Title: At3g50520 (Phosphoglycerate mutase-like protein 4) in Arabidopsis thaliana [Q9SCS3]

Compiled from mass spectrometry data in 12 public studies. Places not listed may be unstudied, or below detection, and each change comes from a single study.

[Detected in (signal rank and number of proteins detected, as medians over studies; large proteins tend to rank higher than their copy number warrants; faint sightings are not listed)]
* cell suspension culture — no. 2000 of 4800 (1 study)
* whole plant — no. 2700 of 7700 (2 studies, 2600 to 2700)
* root — no. 2300 of 4800 (3 studies, 1900 to 4900)
* seedling — no. 3200 of 6100 (5 studies, 1100 to 3200)
* shoot — no. 2600 of 4100 (2 studies)

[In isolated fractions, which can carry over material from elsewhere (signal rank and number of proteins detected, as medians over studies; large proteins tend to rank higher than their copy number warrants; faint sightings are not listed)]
* cell suspension culture, soluble fraction — no. 1500 of 6000 (1 study)

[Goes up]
* Arabidopsis thaliana plants | nitrogen starvation vs control with nitrogen, in atg5 knockout | 2.2-fold (n=4)
* Arabidopsis thaliana plants | nitrogen starvation vs control with nitrogen, in atg7 knockout | 2.9-fold (n=4)
* Arabidopsis thaliana plants | nitrogen starvation vs control with nitrogen, in atg8 nine-gene mutant | 2.7-fold (n=4)